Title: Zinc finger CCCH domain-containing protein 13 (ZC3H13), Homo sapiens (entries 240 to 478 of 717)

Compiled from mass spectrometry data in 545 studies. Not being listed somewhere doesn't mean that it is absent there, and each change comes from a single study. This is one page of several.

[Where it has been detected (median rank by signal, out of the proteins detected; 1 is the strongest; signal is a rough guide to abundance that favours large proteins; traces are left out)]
RD cells: no. 3600 of 7700 (2 studies, 2800 to 4500)
HL-60 cells: no. 3100 of 5500 (2 studies, 3000 to 3200)
naive T cells: no. 3000 of 5400 (1 study)
ovarian clear cell carcinoma cells: no. 3200 of 6100 (1 study)
RH36 cells: no. 2700 of 4300 (1 study)
Caco-2 cells (Homo sapiens with Severe acute respiratory syndrome coronavirus 2): no. 3300 of 6100 (2 studies, 3200 to 3300)
A549-hACE2 cells (Homo sapiens with Severe acute respiratory syndrome coronavirus 2): no. 3400 of 6700 (1 study)
KM12C cells: no. 3500 of 6800 (1 study)
T24 cells: no. 3700 of 7700 (2 studies, 3300 to 4100)
ML-2 cells: no. 3200 of 5800 (1 study)
HSMM-C3 cells: no. 2700 of 4100 (1 study)
THP-1 cells (Homo sapiens with Semliki Forest virus): no. 3000 of 4900 (1 study)
Jurkat cells: no. 3400 of 6500 (13 studies, middle half 2100 to 3500)
HT-29 cells: no. 3900 of 8300 (4 studies, 1300 to 4300)
A549-hACE2 cells: no. 3500 of 6700 (1 study)
KM12 cells: no. 3200 of 5500 (2 studies, 2300 to 4200)
A549 cells (Homo sapiens with Human adenovirus C serotype 5): no. 3300 of 5600 (1 study)
HFFF2 cells: no. 3600 of 6700 (1 study)
cerebral organoids: no. 3800 of 7500 (3 studies, 2200 to 4800)
telencephalic organoids: no. 3400 of 5900 (1 study)
neural stem cells: no. 4000 of 8400 (2 studies, 3700 to 4400)
SK-MEL-147 cells: no. 4000 of 8000 (1 study)
testis: no. 3400 of 5700 (1 study)
HaCaT cells: no. 4100 of 8400 (3 studies, 2200 to 4200)
esophagus: no. 3500 of 6000 (1 study)
RPMI-8226 cells: no. 3500 of 6200 (2 studies, 3300 to 3800)
iPSC-derived myoblasts: no. 3400 of 5700 (1 study)
HEK293 Flp-In cells: no. 4100 of 8400 (1 study)
COR-L24 cells: no. 4200 of 8500 (1 study)
GP2d cells: no. 3600 of 6200 (1 study)
peripheral blood leukemia cells: no. 3400 of 5600 (2 studies, 3100 to 3700)
cultured cancer cells: no. 4100 of 8300 (1 study)
MCF-7 cells: no. 3900 of 7400 (11 studies, middle half 1800 to 4600)
A549-ACE2 cells (Homo sapiens with Severe acute respiratory syndrome-related coronavirus): no. 3400 of 5700 (1 study)
HMC3 cells: no. 4100 of 8100 (2 studies, 3600 to 4600)
HLE-B3 cells: no. 3100 of 4600 (1 study)
DLD-1 cells: no. 3400 of 5600 (6 studies, 1600 to 4600)
brain organoids (Homo sapiens with Oropouche virus): no. 3300 of 5200 (1 study)
mammary xenograft tumor (Homo sapiens with Mus musculus): no. 4200 of 8100 (1 study)
MCF10A cells: no. 3900 of 7200 (5 studies, 3000 to 5200)
Huh1 cells: no. 3500 of 5900 (2 studies, 2300 to 4800)
H441 cells: no. 4100 of 7700 (2 studies, 3200 to 5000)
BLM cells: no. 4100 of 7700 (1 study)
PANC-1 cells: no. 4300 of 8200 (2 studies, 4200 to 4300)
MCF7 and T47D cells: no. 4100 of 7400 (1 study)
HEL cells: no. 3500 of 5500 (1 study)
KMS-34 cells: no. 3200 of 4700 (1 study)
peripheral blood AML blasts: no. 3500 of 5500 (1 study)
colon cancer cells: no. 3700 of 6100 (1 study)
dermal fibroblasts: no. 3800 of 6200 (4 studies, 2800 to 4200)
leukemic stem/progenitor cells: no. 4200 of 7800 (1 study)
A549 cells: no. 4000 of 6900 (15 studies, middle half 3000 to 4200)
cortical organoids: no. 3400 of 4900 (1 study)
mobilized peripheral blood CD34+ cells: no. 4400 of 8300 (1 study)
giant cell tumor of bone cells: no. 4100 of 7000 (1 study)
JeKo-1 cells: no. 3600 of 5500 (1 study)
HCT-15 cells: no. 3700 of 5900 (2 studies, 3500 to 3900)
tumor pericytes: no. 3700 of 5600 (1 study)
EBC-1 cells: no. 4100 of 7100 (1 study)
SK-MEL-2 cells: no. 4000 of 6600 (1 study)
22Rv1 cells: no. 3800 of 6000 (3 studies, 3000 to 4100)
iPSC-derived midbrain progenitor cells: no. 4000 of 6700 (1 study)
PNT1A cells: no. 3600 of 5300 (1 study)
NCI-H1975 cells: no. 4400 of 7900 (1 study)
soleus muscle: no. 3800 of 5800 (1 study)
H460 cells: no. 4000 of 6500 (1 study)
A549 cells (Homo sapiens with Simian adenovirus Y25 with Severe acute respiratory syndrome coronavirus 2): no. 4000 of 6400 (1 study)
LS1034 cells: no. 4400 of 7900 (1 study)
A375R cells: no. 3700 of 5600 (1 study)
OECM-1 cells: no. 4100 of 6700 (1 study)
patient-derived tumoroids: no. 4100 of 6600 (1 study)
transplanted colon organoids: no. 4100 of 6700 (1 study)
MEG-01 cells: no. 4300 of 7300 (2 studies, 4000 to 4600)
CD8+ CAR-T cells: no. 4100 of 6400 (1 study)
lentoid bodies: no. 4800 of 8700 (1 study)
LS174T cells: no. 4000 of 6000 (1 study)
bone marrow mesenchymal stem cells: no. 4300 of 7100 (1 study)
LNCaP cells: no. 4500 of 7700 (2 studies, 3900 to 5100)
HUVEC-CS cells: no. 4000 of 5900 (1 study)
GAMG cells: no. 4400 of 7400 (1 study)
osteosarcoma cells: no. 4400 of 7100 (1 study)
ovarian tumor: no. 4700 of 8100 (2 studies, 4000 to 5300)
HMy2.C1R cells: no. 4600 of 7700 (1 study)
colorectal tumor: no. 4700 of 8000 (2 studies, 3700 to 5700)
iPSC-derived cardiac cells: no. 4400 of 6800 (1 study)
liver sinusoidal endothelial cells: no. 4400 of 6800 (1 study)
NCI-H2030 cells: no. 4200 of 6200 (1 study)
SKOV3-IP1 cells: no. 4200 of 6300 (1 study)
prostate cancer organoids: no. 4500 of 7100 (1 study)
IMR-90 cells: no. 4600 of 7500 (1 study)
PC-3 cells: no. 4600 of 7500 (4 studies, 4400 to 5200)
colorectal cancer organoids: no. 4300 of 6400 (1 study)
MFM223 and MDA-MB-231 cells: no. 4500 of 6900 (1 study)
BJ-5ta cells: no. 4400 of 6400 (1 study)
iPSC-derived astrocytes: no. 4500 of 6900 (3 studies, 3200 to 4600)
retinal pigment epithelium: no. 4600 of 7100 (1 study)
NCI-H660 cells: no. 5400 of 9500 (1 study)
cultured breast cell line: no. 4700 of 6900 (1 study)
fibroblasts (Homo sapiens with human cytomegalovirus): no. 4600 of 6600 (1 study)
aortic endothelial cells: no. 5400 of 8600 (1 study)
lung endothelial cells: no. 5400 of 8500 (1 study)
brain endothelial cells: no. 5400 of 8500 (1 study)
kidney endothelial cells: no. 5500 of 8500 (1 study)
endothelial colony forming cells: no. 5400 of 8300 (1 study)
liver endothelial cells: no. 5800 of 8400 (1 study)
cardiac endothelial cells: no. 5900 of 8400 (1 study)

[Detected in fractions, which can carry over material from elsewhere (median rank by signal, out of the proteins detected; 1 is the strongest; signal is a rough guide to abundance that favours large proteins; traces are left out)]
Huh7 cells, nucleus: no. 270 of 4200 (1 study)
HEK293 cells, nucleoplasm: no. 530 of 3400 (1 study)
HAP1 cells, nucleus: no. 550 of 2400 (1 study)
RPE1 cells, chromatin: no. 810 of 4600 (1 study)
HEK293 cells, chromatin: no. 960 of 4500 (1 study)
fibroblasts, nucleus (Homo sapiens with Murine respirovirus): no. 1400 of 6600 (1 study)
naive pluripotent stem cells, chromatin: no. 1300 of 5600 (1 study)
fibroblasts, nucleus: no. 1500 of 6600 (1 study)
HEK293F cells, nucleus: no. 1300 of 5100 (1 study)

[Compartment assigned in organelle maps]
nucleus: U2OS cells, NCI-H1568 cells, NCI-H1975 cells, Flp-In 293 cells, HEK293 cells, SGBS preadipocytes
nucleus, including speckles: HCC827 cells, MCF7 cells, NCI-H322 cells, U251 cells

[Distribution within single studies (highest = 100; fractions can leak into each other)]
BT-549 cells 100, HCC1187 cells 81, HCC1569 cells 74, HCC1954 cells 70, down to SK-BR-3 cells 56
SK-MEL-1 cells 100, SH-4 cells 59, SK-MEL-3 cells 45, G-361 cells 41, down to RPMI-7951 cells 37
SU.86.86 cells 100, KYSE-270 cells 87, TT cells 55, COR-L24 cells 38
MIA PaCa-2 cells 100, HPAC cells 81, AsPC-1 cells 77, SW1990 cells 71, down to Panc 10.05 cells 28
fractions of neural stem cells: nucleus 100, whole 24, cytosol 18
fractions of HEK293T cells: whole 100, microsomes 67, REEP5-positive ER membrane vesicles 52
fractions of HEK293T cells: whole 100, microsomes 64, SEC61b-positive ER membrane vesicles 49

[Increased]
3D culture vs 2D adherent culture, control shGFP cells, in human A673 Ewing sarcoma cells: 1.3× (n=3)
SARS-CoV-2 infection vs mock, in primary human brain astrocytes cultured from healthy cortical tissue: 1.4× (n=3)
HIV-1 and SARS-CoV-2 co-infection vs mock, in primary human brain astrocytes cultured from healthy cortical tissue: 1.7× (n=3)
DZNep vs vehicle, SARS-CoV infected, in primary normal human bronchial epithelial cells (NHBE) grown in culture: 1.7× (n=6)
BT-549 triple-negative breast cancer cells vs non-tumorigenic MCF-10A cells, in human BT-549 breast cancer cells vs human MCF-10A breast epithelial cells: 7× (n=9)
cysteine vs untreated, in human cultured cells: 1.5× (n=3)
TGFB1 (10 ng/mL, 48 h) vs untreated, in human HCCLM3 hepatocellular carcinoma cells: 1.6× (n=3)
indisulam (24 h) vs DMSO, in human HCT116 cells: 1.5× (n=6)
HCMV infection (48 h) vs mock, in wild-type cells, in human HFF-1 foreskin fibroblasts: 1.5× (n=4)
HCMV infection (72 h) vs mock, in wild-type cells, in human HFF-1 foreskin fibroblasts: 1.6× (n=4)
25 µM mitragynine (24 h) vs DMSO vehicle, in human HT-29 colorectal adenocarcinoma cells: 1.5× (n=5)
50 µM mitragynine (24 h) vs DMSO vehicle, in human HT-29 colorectal adenocarcinoma cells: 1.6× (n=5)
PHLDA1 silencing vs control shRNA, in human IMR-32 neuroblastoma cells stably transduced with shRNA lentivirus: 1.7× (n=5)
iPSC 201B7 vs parental dermal fibroblasts, in human induced pluripotent stem cells 201B7 vs human dermal fibroblasts HDF1388 in culture: 1.9× (n=3)
day 7 of differentiation vs day 0 iPSCs, in human Ff-I01 iPSCs differentiated into hepatocyte-like cells in 2D culture: 1.5× (n=3)
squamous cell carcinoma vs adenocarcinoma, in early-stage non-small cell lung cancer tumours: 1.3× (n=32)
large cell neuroendocrine carcinoma vs adenocarcinoma, in early-stage non-small cell lung cancer tumours: 1.6× (n=10)
LPS (100 ng/ml, 4 h) vs unstimulated, in CD14+ monocytes purified from human peripheral blood and cultured 4 h in RPMI with 5% FCS: 2.3× (n=5)
12 h after enzymatic dissociation vs undissociated monolayer, in human induced pluripotent stem cell-derived retinal pigment epithelium monolayers: 1.3× (n=3)
48 h after enzymatic dissociation vs undissociated monolayer, in human induced pluripotent stem cell-derived retinal pigment epithelium monolayers: 1.4× (n=3)
retinoic acid then retinoic acid plus TPA in 10% FBS for 6 days vs undifferentiated, in human SH-SY5Y neuroblastoma cells: 1.5× (n=3)

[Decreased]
osteogenic induction for 14 days vs growth medium (day 0), mock control cells, in human ASC/TERT1 adipose-derived mesenchymal stem cells carrying an empty vector: 2.1× (n=3)
osteogenic induction for 14 days vs growth medium (day 0), control shRNA cells, in human ASC/TERT1 adipose-derived mesenchymal stem cells carrying a control shRNA vector: 1.7× (n=3)
EBV infection (14 days) vs uninfected, in primary B cells isolated from human peripheral blood and cultured: 1.3× (n=3)
cortical organoids (IDMA medium) vs undifferentiated iPSCs, in 10-week cortical organoids differentiated from human induced pluripotent stem cells vs human induced pluripotent stem cells (UCLiOO017-A-1 line): 4.7× (n=3)
14 days on 3D PDMS scaffolds vs day 0, in CD34-positive hematopoietic stem cells from mobilized peripheral blood of healthy donors, expanded in vitro: 1.7× (n=4)
day 1 vs day 0 of neuronal differentiation, in H9 human embryonic stem cells differentiating into induced neurons by NGN2 induction: 1.4× (n=2)
day 2 vs day 0 of neuronal differentiation, in H9 human embryonic stem cells differentiating into induced neurons by NGN2 induction: 1.3× (n=2)
day 8 vs day 0 of neuronal differentiation, in H9 human embryonic stem cells differentiating into induced neurons by NGN2 induction: 1.5× (n=2)
day 10 vs day 0 of neuronal differentiation, in H9 human embryonic stem cells differentiating into induced neurons by NGN2 induction: 1.4× (n=2)
day 12 vs day 0 of neuronal differentiation, in H9 human embryonic stem cells differentiating into induced neurons by NGN2 induction: 1.3× (n=2)
day 7 of neuronal induction vs undifferentiated iPSCs, in human iPSC-derived cells carrying doxycycline-inducible NGN2, cultured feeder-free: 2× (n=3)
day 14 of neuronal induction vs undifferentiated iPSCs, in human iPSC-derived cells carrying doxycycline-inducible NGN2, cultured feeder-free: 2.4× (n=3)
iPSC-derived endothelial cells (day 21) vs undifferentiated iPSCs, in human iPSC-derived endothelial cells vs human induced pluripotent stem cells: 3.3× (n=3)
day 14 of neuronal differentiation vs undifferentiated iPSCs, in human KOLF2.1J iPSCs differentiated into neurons in culture: 1.5× (n=5)
day 21 of neuronal differentiation vs undifferentiated iPSCs, in human KOLF2.1J iPSCs differentiated into neurons in culture: 1.8× (n=5)
day 28 of neuronal differentiation vs undifferentiated iPSCs, in human KOLF2.1J iPSCs differentiated into neurons in culture: 1.8× (n=5)
day 1 vs day 0 of doxycycline-induced NGN3 differentiation, in human NGN3-inducible iPSC-derived neurons (NGN3m line) differentiated in culture: 1.7× (n=3)
day 17 of differentiation vs day 0 iPSCs, in human Ff-I01 iPSCs differentiated into hepatocyte-like cells in 2D culture: 1.6× (n=2)
day 21 of differentiation vs day 0 iPSCs, in human Ff-I01 iPSCs differentiated into hepatocyte-like cells in 2D culture: 2.1× (n=3)
apical-out suspension culture vs Matrigel culture, both in differentiation medium for 6 days, in human jejunal enteroids derived from adult stem cells: 2.6× (n=4)
chronic BRAF-inhibitor resistant vs parental, both DMSO-treated, in human K029A melanoma cells: 1.5× (n=3)
differentiation day 4 (96 h) vs proliferating myoblasts (day -1), in immortalized human KM155C25 skeletal muscle satellite cells: 1.3× (n=3)
palbociclib (7 days) vs DMSO, in serum-containing medium, in human MDA-MB-231 breast cancer cells: 1.7× (n=2)
palbociclib (7 days) vs DMSO, serum-free medium for the last 24 h, in human MDA-MB-231 breast cancer cells: 1.7× (n=3)
day 59 duct-like organoids vs day 13 pancreatic progenitors, in pancreatic cells differentiated in vitro from human embryonic stem cell line HUES8: 1.3× (n=3)
PC3 prostate cancer cells vs benign RWPE-1 cells, both in MEM, in human PC3 prostate cancer cells vs human RWPE-1 benign prostate epithelial cells: 1.5× (n=3)
hypoxia (1% O2, 24 h) vs normoxia (20% O2, 24 h), in primary proximal tubular epithelial cells cultured from human kidney: 1.5× (n=3)
day 18 vs day 0 of neuronal induction, 2D culture, in human ReNcell neural stem cells differentiated into neurons: 1.5× (n=2)
day 18 vs day 0 of neuronal induction, 3D culture, in human ReNcell neural stem cells differentiated into neurons: 1.8× (n=2)
palbociclib alone (enlarged) vs palbociclib plus Torin1 for 6 days, in human RPE1 cells arrested in G1 with palbociclib: 1.3× (n=3)
retinoic acid (7 days) vs vehicle, in human SH-SY5Y neuroblastoma cells: quantified only in vehicle 7 d (n=3)
aging vs control, in human WI-38 fibroblast cells: 2.3×

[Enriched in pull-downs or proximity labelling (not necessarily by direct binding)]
anti-SND1 pull-down vs IgG, uninfected cells, in co-immunoprecipitations from human A549-ACE2 cells: 3.2× (n=2)
FLAG-PLIN5(Δ461-463) pull-down vs FLAG-β-Gal pull-down, in anti-FLAG pull-downs from human AC16 cardiomyocytes: quantified only in PLIN5 Δ461-463 IP (n=3)
XIST RNA FISH+ labeling vs control, in streptavidin pull-downs of biotinylated proteins from fixed human cultured cells: 18× (n=3)
SpCas9-Flag pull-down vs negative control pull-down, in anti-FLAG pull-downs from human DU145 cells: quantified only in SpCas9-Flag (n=3)
BirA*-ARGLU1 pull-down vs BirA* alone, both vehicle-treated, in BioID streptavidin pull-downs of BirA*-ARGLU1 from human Flp-In T-REx 293 cells vs streptavidin pull-downs of BirA* control from human Flp-In T-REx 293 cells: quantified only in ARGLU1 vehicle (n=2)
BirA*-ALKBH5 pull-down vs BirA* alone, in streptavidin BioID pull-downs from human HEK293 T-REx Flp-In cells: 4.9× (n=3)
METTL3-BirA* (C-terminal) pull-down vs BirA* alone, in streptavidin BioID pull-downs from human HEK293 T-REx Flp-In cells: 4.9× (n=4)
METTL3-BirA* (C-terminal) pull-down vs NLS-BirA*, in streptavidin BioID pull-downs from human HEK293 T-REx Flp-In cells: 2.8× (n=4)
BirA*-METTL3 (N-terminal) pull-down vs BirA* alone, in streptavidin BioID pull-downs from human HEK293 T-REx Flp-In cells: 8.4× (n=4)
BirA*-METTL3 (N-terminal) pull-down vs NLS-BirA*, in streptavidin BioID pull-downs from human HEK293 T-REx Flp-In cells: 4.9× (n=4)
ADAR1 p110 wild-type bait vs GFP control bait, no interferon, in tagged-bait pull-downs from human Flp-In T-REx 293 cells: quantified only in p110 WT untreated (n=3)
ADAR1 p110 wild-type bait vs GFP control bait, interferon treated, in tagged-bait pull-downs from human Flp-In T-REx 293 cells: quantified only in p110 WT IFN (n=3)
ADAR1 p150 wild-type bait vs GFP control bait, interferon treated, in tagged-bait pull-downs from human Flp-In T-REx 293 cells: quantified only in p150 WT IFN (n=3)
anti-pS65-Ub IP vs IgG isotype control IP, in anti-ubiquitin-pS65 and control IgG immunoprecipitates from frontal cortex of Alzheimer's disease patients: quantified only in pS65-Ub IP (n=5)
nsp1-BioID2 pull-down vs BioID2-HA control pull-down, in streptavidin pull-downs of biotinylated proteins from human HEK293 cells expressing BioID2 fusions: quantified only in nsp1-BioID2 (n=2)
DDX46-TST pull-down vs mCitrine-TST pull-down, in Strep-Tactin pull-downs of Twin-Strep-tagged proteins from human HEK293 cells labeled with photoactivatable myristate probe X10 and UV-crosslinked: quantified only in DDX46 bait (n=3)
full-length RNPS1-TurboID vs NLS-TurboID control, in streptavidin pull-downs of biotinylated proteins from human HEK293 Flp-In T-REx cells expressing FLAG-TurboID constructs: 2.4× (n=4)
full-length RNPS1-UltraID vs NLS-UltraID control, in streptavidin pull-downs of biotinylated proteins from human HEK293 Flp-In T-REx cells expressing Myc-UltraID constructs: quantified only in RNPS1 full-length (n=4)
H1.2 pull-down vs empty beads, in Strep-Tactin pull-downs from human HEK293T cell lysate: quantified only in H1.2 (n=3)
organic solvent extraction followed by Ti4+-IMAC capture vs total cell lysate, in human 293T cells: quantified only in Ti4+-IMAC capture (n=3)
anti-GFP vs anti-IgG pull-down, cells expressing GFP, in immunoprecipitates from human HEK293T cells: 4.9× (n=3)
anti-GFP vs anti-IgG pull-down, cells expressing GFP-SPP, in immunoprecipitates from human HEK293T cells: 4.8× (n=3)
anti-GFP vs anti-IgG pull-down, cells expressing mRFP-Q74 and GFP, in immunoprecipitates from human HEK293T cells: quantified only in anti-GFP, Q74+GFP (n=3)
anti-GFP vs anti-IgG pull-down, cells expressing mRFP-Q74 and GFP-SPP, in immunoprecipitates from human HEK293T cells: quantified only in anti-GFP, Q74+SPP (n=3)
VPS72 antibody IP vs GFP antibody IP, in native mononucleosome chromatin immunoprecipitates from human HEK293T cells: 6.3× (n=2)
PRPF6 pull-down vs no-antibody control, in immunoprecipitates from iPSC-derived human neural stem cells (day 15): quantified only in PRPF6 IP (n=4)
EV RNA-tagged pull-down vs control, 3 h co-incubation, in RNA-binding protein pull-downs from human Jurkat T cells co-incubated with EVs from RBE cells: quantified only in EV RNA 3 h (n=3)
EV RNA-tagged pull-down vs control, 5 h co-incubation, in RNA-binding protein pull-downs from human Jurkat T cells co-incubated with EVs from RBE cells: quantified only in EV RNA 5 h (n=3)
SRSF7-GFP pull-down vs GFP alone, both with DMSO-free untreated cells, in anti-GFP pull-downs from human MDA-MB-231 cells expressing SRSF7-GFP vs anti-GFP pull-downs from human MDA-MB-231 cells expressing GFP: 14× (n=4)
1 µM XO44 probe vs no probe (DMSO only), in XO44 probe pull-downs from human MV4-11 cells: quantified only in Probe only (n=2)
TurboID-TAp53β pull-down vs TurboID alone, in streptavidin pull-downs from human U2OS Flp-In T-REx cells expressing TurboID fusions, induced with tetracycline for 24 h: 19× (n=3)
TurboID-TAp53γ pull-down vs TurboID alone, in streptavidin pull-downs from human U2OS Flp-In T-REx cells expressing TurboID fusions, induced with tetracycline for 24 h: 3.6× (n=3)
TurboID-Δ133p53α pull-down vs TurboID alone, in streptavidin pull-downs from human U2OS Flp-In T-REx cells expressing TurboID fusions, induced with tetracycline for 24 h: 9× (n=3)
TurboID-Δ133p53β pull-down vs TurboID alone, in streptavidin pull-downs from human U2OS Flp-In T-REx cells expressing TurboID fusions, induced with tetracycline for 24 h: 5× (n=3)
TurboID-Δ40p53α pull-down vs TurboID alone, in streptavidin pull-downs from human U2OS Flp-In T-REx cells expressing TurboID fusions, induced with tetracycline for 24 h: 13× (n=3)

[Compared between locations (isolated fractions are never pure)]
nucleus vs cytosol, resting cells, in Homo sapiens CD4+ T cells: 4.5× higher (n=3)
fibroblasts vs iPSCs, in Homo sapiens: 1.4× lower (n=3)
foreskin fibroblasts vs H9 embryonic stem cells, in Homo sapiens: 1.4× lower (n=3)
nuclear vs cytoplasmic fraction, mock-infected, in Homo sapiens foreskin fibroblasts: quantified only in Nucleus mock (n=3)
nuclear fraction vs cytoplasmic fraction, in Homo sapiens HEK293F cells: quantified only in nucleus input (n=4)
microsomes vs cell lysate, in human HEK293T cells expressing cleavable epitope-tagged REEP5: 1.5× lower (n=3)
microsomes vs cell lysate, in human HEK293T cells expressing cleavable epitope-tagged SEC61b: 1.6× lower (n=3)
HUVECs vs iPSCs, in Homo sapiens: 2.9× lower (n=3)
neurites vs somata, wild-type ZNF804A, in Homo sapiens iPSC-derived cortical neurons: 3× lower (n=5)
nucleus vs whole cell input, in human neural stem cells: 4.1× higher (n=4)
nucleus vs cytosol, in human neural stem cells: 5.7× higher (n=4)

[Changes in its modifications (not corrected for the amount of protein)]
K1535 acetylation (Q5T200): HDAC3 knockout with catalytically inactive HDAC3 vs wild type, in human HAP1 cells: 1.3× higher (n=3)
K1544 acetylation (Q5T200): HDAC3 knockout with catalytically inactive HDAC3 vs wild type, in human HAP1 cells: 1.5× higher (n=3)
K1593 acetylation (Q5T200): HDAC3 knockout with catalytically inactive HDAC3 vs wild type, in human HAP1 cells: 1.5× higher (n=3)
K1650 acetylation (Q5T200): HDAC3 knockout with catalytically inactive HDAC3 vs wild type, in human HAP1 cells: 1.7× higher (n=3)
K573 acetylation (Q5T200): HDAC3 knockout with catalytically inactive HDAC3 vs wild type, in human HAP1 cells: 1.5× higher (n=3)
S1010 phosphorylation (Q5T200): SARS-CoV-2 infection (24 h) vs mock, in human A549-ACE2 cells: 4.2× higher (n=3)
S1010 phosphorylation (Q5T200): 30 min anti-IgM stimulation vs unstimulated, both with DMSO solvent, in human BL-2 Burkitt lymphoma cells: 1.7× higher (n=2)
S1010 phosphorylation (Q5T200): brigatinib (2.5 µM, 24 h) vs untreated, in human OVCAR-8 ovarian cancer cells: 1.5× lower (n=3)
S1010 phosphorylation (Q5T200): vvDD-IL2 vaccinia virus infection vs mock, in human PANC-1 pancreatic carcinoma cells: 1.8× higher (n=4)
S1010 phosphorylation (Q5T200): kinase-dead DYRK1A(K188R)-SFB vs wild-type DYRK1A-SFB overexpression, in human RPE-1 retinal pigment epithelial cells: 1.5× lower (n=4)
S1014 phosphorylation (Q5T200): 10% serum (10 min) vs untreated, in human HaCaT cells: 8.6× lower (n=4)
S1014 phosphorylation (Q5T200): monkeypox virus infection (24 h) vs mock, in human foreskin fibroblast HFF-1 cells: 3.7× lower (n=5)
S1014 phosphorylation (Q5T200): activation for 15 min vs unstimulated, in human Jurkat T cells: 1.6× lower (n=3)
S1014 phosphorylation (Q5T200): activation for 6 h vs unstimulated, in human Jurkat T cells: 3.1× lower (n=3)
S1014 phosphorylation (Q5T200): activation for 18 h vs unstimulated, in human Jurkat T cells: 2.7× lower (n=3)
S1014 phosphorylation (Q5T200): brigatinib (2.5 µM, 1 h) vs untreated, in human OVCAR-8 ovarian cancer cells: 2.8× higher (n=3)